# nrdB – Ribonucleoside-diphosphate reductase subunit beta in Bordetella pertussis

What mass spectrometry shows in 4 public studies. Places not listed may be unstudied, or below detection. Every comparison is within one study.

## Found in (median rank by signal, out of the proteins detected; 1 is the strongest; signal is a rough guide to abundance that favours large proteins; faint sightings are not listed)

  cultured cells	rank 270 of 1500 (4 studies, 160 to 640)

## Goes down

  Bordetella pertussis Tohama I cultured in Steiner-Scholte medium | iron-depleted vs iron-replete medium, hfq mutant | 1.5-fold (n=4)
  Bordetella pertussis Tohama I cells grown in Stainer-Scholte medium | 50 mM MgSO4 modulating conditions vs non-modulating conditions, in wild type | 1.6-fold (n=5)